# Sus scrofa TOM1L1 – Target of myb1 like 1 membrane trafficking protein

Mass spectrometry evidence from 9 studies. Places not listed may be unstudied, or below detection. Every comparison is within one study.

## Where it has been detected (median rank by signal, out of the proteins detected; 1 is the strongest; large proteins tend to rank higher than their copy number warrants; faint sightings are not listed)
- pituitary gland [no. 2100 of 6400 (1 study)]
- liver [no. 2000 of 5600 (1 study)]
- pancreatic ductal organoids [no. 2800 of 8300 (1 study)]
- stomach fundus [no. 1600 of 2400 (1 study)]
- stomach pylorus [no. 2000 of 3000 (1 study)]
- pancreas [no. 3000 of 6500 (2 studies, 2400 to 3600)]
- anterior pituitary cells [no. 3500 of 6400 (1 study)]
- lung [no. 4300 of 6100 (1 study)]

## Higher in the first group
- backfat of Ningxiang barrow pigs; 240 days vs 60 days of age: 1.5× (n=3)